OGA (O-GlcNAcase) in Canis lupus [A0A5F4CH94]

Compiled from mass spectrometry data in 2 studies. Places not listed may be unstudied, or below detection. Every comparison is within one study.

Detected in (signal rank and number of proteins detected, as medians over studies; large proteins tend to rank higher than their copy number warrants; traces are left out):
endothelial colony-forming cells; #1800 of 7200 (1 study)
SI-6 cells (Canis lupus familiaris with Influenza A virus); #900 of 1300 (1 study)
MDCK cells (Canis lupus familiaris with Influenza A virus); #910 of 1300 (1 study)